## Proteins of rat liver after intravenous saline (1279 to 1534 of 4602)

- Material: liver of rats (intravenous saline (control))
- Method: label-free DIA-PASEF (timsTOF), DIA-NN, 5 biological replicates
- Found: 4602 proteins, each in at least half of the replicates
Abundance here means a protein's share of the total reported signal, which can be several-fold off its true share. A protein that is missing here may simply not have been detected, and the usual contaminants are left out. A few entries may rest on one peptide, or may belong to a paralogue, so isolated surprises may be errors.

Septin9 (Septin-9): 100 ppm; Ran (GTP-binding nuclear protein Ran): 100 ppm; RGD1310507 (Uncharacterized protein): 100 ppm; Abcg3l1: 100 ppm; Sigmar1 (Sigma non-opioid intracellular receptor 1): 100 ppm; Lig3: 100 ppm; Me1 (NADP-dependent malic enzyme): 100 ppm; Ppm1f (Protein phosphatase 1F): 100 ppm; Ampd2 (AMP deaminase 2): 100 ppm; Sts (Steryl-sulfatase): 100 ppm; Mtnd5: 100 ppm; ENSRNOG00000042228: 100 ppm; Ddx58: 100 ppm; Ppa1: 100 ppm; Hsdl2 (Hydroxysteroid dehydrogenase-like protein 2): 100 ppm; Eif2b5 (Translation initiation factor eIF2B subunit epsilon): 100 ppm; Cyp4v2 (Cytochrome P450 4V2): 100 ppm.
Ap2s1 (AP-2 complex subunit sigma): 100 ppm; Nudcd2 (NudC domain-containing protein 2): 100 ppm; Gstm4 (Glutathione S-transferase Mu 4): 100 ppm; F13b: 100 ppm; Cbr4 (3-oxoacyl-[acyl-carrier-protein] reductase): 100 ppm; Rap1a (Ras-related protein Rap-1A): 100 ppm; Tapbp: 100 ppm; Lpp (Lipoma-preferred partner homolog): 100 ppm; Atp5if1 (ATPase inhibitor, mitochondrial): 100 ppm; Atp6v1e1 (V-type proton ATPase subunit E 1): 100 ppm; Ero1b: 100 ppm; Them6 (Protein THEM6): 100 ppm; Capn2 (Calpain-2 catalytic subunit): 100 ppm; Copg1 (Coatomer subunit gamma-1): 100 ppm; Rock2 (Rho-associated protein kinase 2): 100 ppm; Vps26a (Vacuolar protein sorting-associated protein 26A): 100 ppm; Ndufa5 (NADH dehydrogenase [ubiquinone] 1 alpha subcomplex subunit 5): 100 ppm.
Srp68: 100 ppm; Prpf19 (Pre-mRNA-processing factor 19): 100 ppm; Acsl4 (Long-chain-fatty-acid--CoA ligase 4): 100 ppm; S100a8 (Protein S100-A8): 100 ppm; Mapk9 (Mitogen-activated protein kinase 9): 100 ppm; Tmx3: 100 ppm; Ssr3 (Translocon-associated protein subunit gamma): 100 ppm; Ide (Insulin-degrading enzyme): 100 ppm; Lyn (Tyrosine-protein kinase Lyn): 100 ppm; Gale (UDP-glucose 4-epimerase): 100 ppm; Tmem258b (Dolichyl-diphosphooligosaccharide-protein glycosyltransferase subunit TMEM258): 100 ppm; Pcmt1 (Protein-L-isoaspartate(D-aspartate) O-methyltransferase): 100 ppm; Itih4: 100 ppm; Arf4 (ADP-ribosylation factor 4): 99 ppm; Ctsl (Procathepsin L): 99 ppm; Slc4a1 (Band 3 anion transport protein): 99 ppm; Ppih: 99 ppm.
Scarb2 (Lysosome membrane protein 2): 98 ppm; Ei24 (Etoposide-induced protein 2.4 homolog): 98 ppm; Dctn1 (Dynactin subunit 1): 98 ppm; Myl6 (Myosin light polypeptide 6): 98 ppm; Mpp6: 98 ppm; Psma2 (Proteasome subunit alpha type-2): 98 ppm; Acsm5 (Acyl-coenzyme A synthetase ACSM5, mitochondrial): 98 ppm; Csde1 (Cold shock domain-containing protein E1): 98 ppm; Cdo1 (Cysteine dioxygenase type 1): 98 ppm; Sec24c: 98 ppm; Eif3l: 98 ppm; Sqle (Squalene monooxygenase): 97 ppm; Gpr182 (G-protein coupled receptor 182): 97 ppm; Igh-1a (Ig gamma-2B chain C region): 97 ppm; Apoa4 (Apolipoprotein A-IV): 97 ppm; Arfgap2 (ADP-ribosylation factor GTPase-activating protein 2): 97 ppm; Slco1a4 (Solute carrier organic anion transporter family member 1A4): 97 ppm.
Iars: 96 ppm; Mvk (Mevalonate kinase): 96 ppm; Dsg2: 96 ppm; Copb1 (Coatomer subunit beta): 96 ppm; Arsb (Arylsulfatase B): 96 ppm; Cd163: 96 ppm; Clpx (ATP-dependent clpX-like chaperone, mitochondrial): 96 ppm; Tbc1d15: 96 ppm; Bub3: 96 ppm; Ppat (Amidophosphoribosyltransferase): 96 ppm; Ndufv2 (NADH dehydrogenase [ubiquinone] flavoprotein 2, mitochondrial): 96 ppm; Mgst2: 95 ppm; Man2b1: 95 ppm; Pcna (Proliferating cell nuclear antigen): 95 ppm; Ptpa: 94 ppm; Tfrc (Transferrin receptor protein 1): 94 ppm; Hars: 94 ppm.
Timm50: 94 ppm; Psmb3 (Proteasome subunit beta type-3): 94 ppm; Sae1 (SUMO-activating enzyme subunit 1): 93 ppm; Pfkl (ATP-dependent 6-phosphofructokinase, liver type): 93 ppm; Uchl3 (Ubiquitin carboxyl-terminal hydrolase isozyme L3): 93 ppm; Gnpnat1: 93 ppm; Trappc3 (Trafficking protein particle complex subunit 3): 93 ppm; C9 (Complement component C9): 93 ppm; Cyp2c6 (Cytochrome P450 2C6): 93 ppm; Atad1 (Outer mitochondrial transmembrane helix translocase): 92 ppm; Stim2: 92 ppm; Sh3glb1 (Endophilin-B1): 92 ppm; Csnk2a1 (Casein kinase II subunit alpha): 92 ppm; Lmf2 (Lipase maturation factor 2): 92 ppm; Eif4a2 (Eukaryotic initiation factor 4A-II): 92 ppm; Tfr2 (Transferrin receptor protein 2): 92 ppm; Dcakd (Dephospho-CoA kinase domain-containing protein): 92 ppm.
Ptchd4: 92 ppm; Hexa (Beta-hexosaminidase subunit alpha): 91 ppm; Gstp1 (Glutathione S-transferase P): 91 ppm; Iqgap1: 91 ppm; Tdo2 (Tryptophan 2,3-dioxygenase): 91 ppm; Dlg1 (Disks large homolog 1): 91 ppm; Bco2: 91 ppm; Abcf2: 91 ppm; Ndufs4 (NADH dehydrogenase [ubiquinone] iron-sulfur protein 4, mitochondrial): 91 ppm; Sdsl (Serine dehydratase-like): 90 ppm; Bles03 (UPF0696 protein C11orf68 homolog): 90 ppm; Rmdn2 (Regulator of microtubule dynamics protein 2): 90 ppm; Mbnl2 (Muscleblind-like protein 2): 90 ppm; Mtdh (Protein LYRIC): 90 ppm; Bst2 (Bone marrow stromal antigen 2): 90 ppm; Gmppb: 90 ppm; Uba6: 90 ppm.
Ppid (Peptidyl-prolyl cis-trans isomerase D): 90 ppm; Spcs1: 89 ppm, seen in 4 of 5; Mydgf: 89 ppm; Pabpc4: 89 ppm; Dsp (Desmoplakin): 88 ppm; Pgp (Glycerol-3-phosphate phosphatase): 88 ppm; Rhot1 (Mitochondrial Rho GTPase): 88 ppm; Zmpste24: 88 ppm; Abhd16a (Phosphatidylserine lipase ABHD16A): 88 ppm; Tex2: 88 ppm; Pin1: 88 ppm; Cdk5rap3 (CDK5 regulatory subunit-associated protein 3): 88 ppm; Pcyox1 (Prenylcysteine oxidase 1): 88 ppm; Nlrx1 (NLR family member X1): 88 ppm; Ces2a (Pyrethroid hydrolase Ces2a): 88 ppm; Thnsl2 (Threonine synthase-like 2): 88 ppm; Qars1 (Glutamine--tRNA ligase): 88 ppm.
Clic4 (Chloride intracellular channel protein 4): 88 ppm; Upf1: 87 ppm; Ostc (Oligosaccharyltransferase complex subunit OSTC): 87 ppm; Cpsf6: 87 ppm; Dnm1l (Dynamin-1-like protein): 87 ppm; Ppm1b (Protein phosphatase 1B): 87 ppm; LOC100912604: 86 ppm; S100a9 (Protein S100-A9): 86 ppm; Acsl6 (Long-chain-fatty-acid--CoA ligase 6): 86 ppm; Rpl36a (Large ribosomal subunit protein eL42): 86 ppm; Rtp4: 86 ppm; Ndufa1: 86 ppm; Tns1: 86 ppm; Parva (Alpha-parvin): 86 ppm; Adssl1: 86 ppm; Cfb: 86 ppm; Vwa8: 85 ppm.
Lgmn (Legumain): 85 ppm; Gosr2 (Golgi SNAP receptor complex member 2): 85 ppm; Gfpt1 (Glutamine--fructose-6-phosphate aminotransferase [isomerizing] 1): 85 ppm; Gns: 85 ppm; Pir (Pirin): 85 ppm; Creld1 (Protein disulfide isomerase Creld1): 85 ppm; Ncln (BOS complex subunit NCLN): 85 ppm; Ptges2: 85 ppm; Zfp207: 85 ppm; Sec61a1 (Protein transport protein Sec61 subunit alpha isoform 1): 85 ppm; Cryl1 (Lambda-crystallin homolog): 85 ppm; F12 (Coagulation factor XII): 84 ppm; Usp9x: 84 ppm; Atad3: 84 ppm; Ppp6c (Serine/threonine-protein phosphatase 6 catalytic subunit): 84 ppm; Vps37a: 84 ppm; Cops4 (COP9 signalosome complex subunit 4): 84 ppm.
Dera: 84 ppm; Sh3bgrl: 84 ppm; Enpp3 (Ectonucleotide pyrophosphatase/phosphodiesterase family member 3): 84 ppm; Lars: 84 ppm; Mgat1 (Alpha-1,3-mannosyl-glycoprotein 2-beta-N-acetylglucosaminyltransferase): 84 ppm; Lgals5 (Galectin-5): 83 ppm, seen in 4 of 5; Serpinh1 (Serpin H1): 83 ppm; Cox5b (Cytochrome c oxidase subunit 5B, mitochondrial): 83 ppm; Gsdmd: 83 ppm; Mtpn (Myotrophin): 83 ppm; Dhodh (Dihydroorotate dehydrogenase (quinone), mitochondrial): 83 ppm; Vbp1: 83 ppm; Pts (6-pyruvoyl tetrahydrobiopterin synthase): 83 ppm; Tmpo (Lamina-associated polypeptide 2, isoform beta): 83 ppm; Abi1 (Abl interactor 1): 83 ppm; Hnrnpl (Heterogeneous nuclear ribonucleoprotein L): 83 ppm; H4c2 (Histone H4): 83 ppm.
Ptpmt1 (Phosphatidylglycerophosphatase and protein-tyrosine phosphatase 1): 83 ppm; Adsl: 82 ppm; Clmn: 82 ppm; Arpc1a (Actin-related protein 2/3 complex subunit 1A): 82 ppm; Col14a1: 82 ppm; Ppp1r21: 82 ppm; Plscr3 (Phospholipid scramblase 3): 82 ppm; Ptpn11 (Tyrosine-protein phosphatase non-receptor type 11): 82 ppm; Itch: 82 ppm; Snrpd3: 82 ppm; Hnrnpul2: 82 ppm; Ubr3: 82 ppm; Dtx3l: 81 ppm; Spcs3 (Signal peptidase complex subunit 3): 81 ppm; Pafah1b1 (Platelet-activating factor acetylhydrolase IB subunit alpha): 81 ppm; Rab35 (Ras-related protein Rab-35): 81 ppm; St6gal1 (Beta-galactoside alpha-2,6-sialyltransferase 1): 81 ppm.
RGD1311703 (Small acidic protein): 81 ppm; Ap1b1 (AP-1 complex subunit beta-1): 81 ppm; Rock1 (Rho-associated protein kinase 1): 81 ppm; Pik3ap1: 81 ppm; Eif2s1 (Eukaryotic translation initiation factor 2 subunit 1): 81 ppm; Hnrnpd (Heterogeneous nuclear ribonucleoprotein D0): 81 ppm; Cdc42bpb (Serine/threonine-protein kinase MRCK beta): 81 ppm; Slc9a3r2: 80 ppm; Plxnb2: 80 ppm; Recql5 (ATP-dependent DNA helicase Q5): 80 ppm; Dhrs1: 80 ppm; Nmral1 (NmrA-like family domain-containing protein 1): 80 ppm; Hnrnpa3 (Heterogeneous nuclear ribonucleoprotein A3): 80 ppm; Sar1b (Small COPII coat GTPase SAR1B): 80 ppm; Pfdn2 (Prefoldin subunit 2): 80 ppm; Sil1 (Nucleotide exchange factor SIL1): 79 ppm; Erlin2 (Erlin-2): 79 ppm.
Dpysl3 (Dihydropyrimidinase-related protein 3): 79 ppm; Sars2: 79 ppm; Gmps (GMP synthase [glutamine-hydrolyzing]): 79 ppm; Sec23ip: 79 ppm; Dao (D-amino-acid oxidase): 79 ppm; Cyp7a1 (Cytochrome P450 7A1): 79 ppm; Khdrbs1 (KH domain-containing, RNA-binding, signal transduction-associated protein 1): 79 ppm; Naglu: 79 ppm; G6pc: 79 ppm; Lama4: 79 ppm; Gak (Cyclin-G-associated kinase): 79 ppm; Rnase4 (Ribonuclease 4): 79 ppm; Znrd2: 79 ppm; Atp11c: 78 ppm; Psmb7 (Proteasome subunit beta type-7): 78 ppm; Cops5: 78 ppm; Agmo (Alkylglycerol monooxygenase): 78 ppm.
Ppp1r12a (Protein phosphatase 1 regulatory subunit 12A): 78 ppm; Ddi2: 78 ppm; Gps1 (COP9 signalosome complex subunit 1): 77 ppm; Samd4a (Protein Smaug homolog 1): 77 ppm, seen in 4 of 5; Ugt2b1 (UDP-glucuronosyltransferase 2B1): 77 ppm; Eftud2: 77 ppm; Ctbp1 (C-terminal-binding protein 1): 77 ppm; Hgs (Hepatocyte growth factor-regulated tyrosine kinase substrate): 77 ppm; Ttc38: 77 ppm; Cttn (Src substrate cortactin): 77 ppm; Gmppa (Mannose-1-phosphate guanylyltransferase regulatory subunit alpha): 77 ppm; Dst: 77 ppm; Hmox2 (Heme oxygenase 2): 77 ppm; Atp1b3 (Sodium/potassium-transporting ATPase subunit beta-3): 77 ppm; Rtn3 (Reticulon-3): 76 ppm; Sdf2l1: 76 ppm; ENSRNOG00000050000 (Ig lambda-1 chain C region): 76 ppm.
Commd2: 76 ppm.